**MAP4K4, Mitogen-activated protein kinase kinase kinase kinase 4 in Bos taurus [F1MI60]**

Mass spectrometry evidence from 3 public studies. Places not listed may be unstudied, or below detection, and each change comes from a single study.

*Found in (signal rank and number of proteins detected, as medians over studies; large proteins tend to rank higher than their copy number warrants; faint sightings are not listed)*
- granulosa cells; no. 1500 of 4100 (1 study)
- myoblasts; no. 1700 of 4800 (1 study)
- MDBK cells (Bos taurus with Caprine alphaherpesvirus 1); no. 1800 of 3100 (1 study)
- MDBK cells; no. 1800 of 3100 (1 study)

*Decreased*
- primary bovine myoblast lines derived from skeletal muscle and expanded in culture | conventional differentiation medium vs undifferentiated myoblasts in myoblast medium | 1.9× (n=2)